## PRCP – Lysosomal Pro-X carboxypeptidase, Bos taurus [Q2TA14]

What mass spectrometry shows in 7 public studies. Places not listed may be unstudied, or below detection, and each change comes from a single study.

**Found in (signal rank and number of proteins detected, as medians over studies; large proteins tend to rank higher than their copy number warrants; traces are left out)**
• sperm [rank 220 of 1700 (3 studies, 160 to 540)]
• anterior pituitary [rank 1600 of 3800 (1 study)]
• granulosa cells [rank 2200 of 4100 (1 study)]
• testis [rank 2600 of 4400 (1 study)]
• arcuate nucleus [rank 2800 of 4300 (1 study)]

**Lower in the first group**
• high plane of nutrition vs moderate plane of nutrition [anterior pituitary gland of 21-week-old Angus heifer calves]: 1.5-fold (n=12)